**Probable cysteine desulfurase (csd) in Streptomyces coelicolor**

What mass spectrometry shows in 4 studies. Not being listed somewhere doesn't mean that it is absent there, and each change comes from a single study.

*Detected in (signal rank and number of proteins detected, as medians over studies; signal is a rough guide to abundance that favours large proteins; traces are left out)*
  cultured cells — rank 670 of 1900 (4 studies, 170 to 1200)

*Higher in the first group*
  strain 2H1I vs wild type [Streptomyces coelicolor colonies grown on SFM agar]: 2.2x (n=3)
  strain 8H1B vs wild type [Streptomyces coelicolor colonies grown on SFM agar]: 1.6x (n=3)
  strain 9H1A vs wild type [Streptomyces coelicolor colonies grown on SFM agar]: 2.3x (n=3)
  strain 9H1B vs wild type [Streptomyces coelicolor colonies grown on SFM agar]: 1.5x (n=3)